Plasmodium falciparum Serine/arginine-rich splicing factor 1 (PF3D7_0517300) [Q8I3T5]

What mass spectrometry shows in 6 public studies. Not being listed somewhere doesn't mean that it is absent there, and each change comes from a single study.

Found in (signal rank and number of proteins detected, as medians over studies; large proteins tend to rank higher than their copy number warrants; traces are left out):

• cultured cells (Plasmodium falciparum with Homo sapiens) [rank 56 of 2500 (1 study)]
• gametocytes [rank 100 of 4300 (1 study)]
• cultured cells [rank 200 of 3800 (2 studies, 180 to 230)]
• asexual blood stage (Plasmodium falciparum with Homo sapiens) [rank 390 of 5900 (1 study)]
• stage V gametocytes [rank 720 of 2300 (1 study)]

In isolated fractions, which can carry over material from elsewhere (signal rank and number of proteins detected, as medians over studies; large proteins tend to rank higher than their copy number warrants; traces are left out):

• gametocytes, 45-60% sucrose fraction [rank 360 of 1700 (1 study)]
• gametocytes, 25-35% sucrose fraction [rank 360 of 1600 (1 study)]
• gametocytes, 35-45% sucrose fraction [rank 390 of 1700 (1 study)]